## XP_005657776.1 (zyxin), Sus scrofa

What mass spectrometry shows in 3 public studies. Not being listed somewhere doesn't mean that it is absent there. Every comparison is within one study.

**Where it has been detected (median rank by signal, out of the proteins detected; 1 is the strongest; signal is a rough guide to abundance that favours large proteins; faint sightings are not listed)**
  muscle satellite cells	#430 of 2700 (1 study)
  skeletal muscle	#760 of 1800 (2 studies, 560 to 960)
  skeletal muscle (upper arm)	#740 of 1600 (1 study)
  skeletal muscle (thigh)	#910 of 1700 (1 study)
  heart	#950 of 1700 (1 study)

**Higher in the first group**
  DMD exon 52 deletion vs wild type, younger than 1 week — skeletal muscle of domestic pigs — 2.4x (n=4)